## Testican-3 (SPOCK3) in Homo sapiens

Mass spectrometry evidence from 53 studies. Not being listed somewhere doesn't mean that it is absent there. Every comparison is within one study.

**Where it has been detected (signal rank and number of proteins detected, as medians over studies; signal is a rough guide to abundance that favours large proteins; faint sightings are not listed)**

- lens capsule; no. 290 of 700 (2 studies, 210 to 380)
- cerebrospinal fluid; no. 390 of 910 (16 studies, middle half 310 to 420)
- pheochromocytoma cells; no. 850 of 3600 (1 study)
- iPSC-derived neurons; no. 1300 of 6900 (3 studies, 1200 to 4500)
- midbrain organoids; no. 1300 of 6300 (1 study)
- aqueous humor; no. 770 of 1500 (2 studies, 710 to 830)
- tear fluid; no. 1100 of 2700 (4 studies, 640 to 1900)
- semen; no. 800 of 1300 (2 studies, 480 to 1100)
- adrenal gland; no. 2400 of 6300 (1 study)
- sperm; no. 2700 of 5000 (3 studies, 2200 to 2800)
- perirhinal cortex; no. 2800 of 4900 (1 study)
- hippocampus; no. 2900 of 5300 (1 study)
- CA1 region of hippocampus; no. 3100 of 5300 (1 study)
- iPSC-derived cortical neurons; no. 2900 of 4600 (1 study)
- white matter; no. 3800 of 6900 (1 study)
- entorhinal cortex; no. 3300 of 4800 (1 study)
- retinal pigment epithelium; no. 4400 of 7100 (1 study)
- iPSC-derived neural cells; no. 5300 of 8300 (1 study)
- cerebral organoids; no. 5200 of 7800 (1 study)
- iPSC-derived cardiomyocytes; no. 7000 of 11000 (1 study)

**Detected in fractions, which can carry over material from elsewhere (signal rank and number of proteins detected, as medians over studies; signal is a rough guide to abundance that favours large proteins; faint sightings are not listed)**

- NB-19 cells, culture medium; no. 170 of 750 (1 study)
- cerebral organoids, extracellular vesicles; no. 240 of 1300 (1 study)
- HEK293T cells, culture medium; no. 330 of 1600 (1 study)
- HEK293T cells, extracellular vesicles; no. 540 of 4200 (1 study)
- cerebrospinal fluid, bead-enriched fraction; no. 370 of 1500 (1 study)

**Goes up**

- 10-week cortical organoids differentiated from human induced pluripotent stem cells vs human induced pluripotent stem cells (UCLiOO017-A-1 line) | cortical organoids (IDMA medium) vs undifferentiated iPSCs | quantified only in IDMA organoid (n=3)
- 10-week cortical organoids differentiated from human induced pluripotent stem cells vs human induced pluripotent stem cells (UCLiOO017-A-1 line) | cortical organoids (BrainPhys medium) vs undifferentiated iPSCs | quantified only in BrainPhys organoid (n=3)
- human hiPSC-derived Ngn2-induced neurons vs human hiPSCs | Ngn2-induced neurons (18 days) vs hiPSCs | 66× (n=2)
- human iPSC-derived NGN2-induced glial-free excitatory neurons (igNeurons) differentiated from iPSCs | 9 days of differentiation vs undifferentiated iPSCs | quantified only in Day 9 (n=3)
- human iPSC-derived NGN2-induced glial-free excitatory neurons (igNeurons) differentiated from iPSCs | day 15 vs day 9 of differentiation | 3.2× (n=3)
- human iPSC-derived NGN2-induced glial-free excitatory neurons (igNeurons) differentiated from iPSCs | day 40 neurons vs undifferentiated iPSCs | quantified only in Day 40 (n=3)
- human iPSC-derived cells carrying doxycycline-inducible NGN2, cultured feeder-free | day 7 of neuronal induction vs undifferentiated iPSCs | quantified only in Day 7 neurons (n=3)
- human iPSC-derived cells carrying doxycycline-inducible NGN2, cultured feeder-free | day 14 of neuronal induction vs undifferentiated iPSCs | quantified only in Day 14 neurons (n=3)
- human KOLF2.1J iPSCs differentiated into neurons in culture | day 7 of neuronal differentiation vs undifferentiated iPSCs | 14× (n=5)
- human KOLF2.1J iPSCs differentiated into neurons in culture | day 10 of neuronal differentiation vs undifferentiated iPSCs | 21× (n=5)
- human KOLF2.1J iPSCs differentiated into neurons in culture | day 14 of neuronal differentiation vs undifferentiated iPSCs | 38× (n=5)
- human KOLF2.1J iPSCs differentiated into neurons in culture | day 21 of neuronal differentiation vs undifferentiated iPSCs | 58× (n=5)
- human KOLF2.1J iPSCs differentiated into neurons in culture | day 28 of neuronal differentiation vs undifferentiated iPSCs | 56× (n=5)
- human NGN3-inducible iPSC-derived neurons (NGN3m line) differentiated in culture | day 5 vs day 3 of doxycycline-induced NGN3 differentiation | quantified only in Day 5 (n=3)
- human Ff-I01 iPSCs differentiated into hepatocyte-like cells in 2D culture | day 4 of differentiation vs day 0 iPSCs | 6.6× (n=2)
- human Ff-I01 iPSCs differentiated into hepatocyte-like cells in 2D culture | day 7 of differentiation vs day 0 iPSCs | 20× (n=3)
- human Ff-I01 iPSCs differentiated into hepatocyte-like cells in 2D culture | day 9 of differentiation vs day 0 iPSCs | 23× (n=3)
- human Ff-I01 iPSCs differentiated into hepatocyte-like cells in 2D culture | day 11 of differentiation vs day 0 iPSCs | 13× (n=3)
- human Ff-I01 iPSCs differentiated into hepatocyte-like cells in 2D culture | day 13 of differentiation vs day 0 iPSCs | 8.6× (n=3)

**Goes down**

- cerebrospinal fluid from human donors | 0.1% blood spike-in vs no blood | 2.1× (n=4)
- cerebrospinal fluid from human donors | 1% blood spike-in vs no blood | 4.1× (n=4)
- cerebrospinal fluid from human patients | subarachnoid hemorrhage vs control | 1.6× (n=4)
- human KOLF2.1J iPSCs differentiated into neurons in culture | day 3 of neuronal differentiation vs undifferentiated iPSCs | 3.6× (n=5)
- conditioned medium of human LX-2 hepatic stellate cell line | TGF-β1 vs untreated | 1.9× (n=4)
- human induced pluripotent stem cell-derived retinal pigment epithelium monolayers | 12 h after enzymatic dissociation vs undissociated monolayer | 2.5× (n=3)
- human induced pluripotent stem cell-derived retinal pigment epithelium monolayers | 48 h after enzymatic dissociation vs undissociated monolayer | 2× (n=3)

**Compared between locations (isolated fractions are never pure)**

- Homo sapiens cerebrospinal fluid | extracellular vesicles vs input CSF | 4.6× lower (n=2, technical repeats)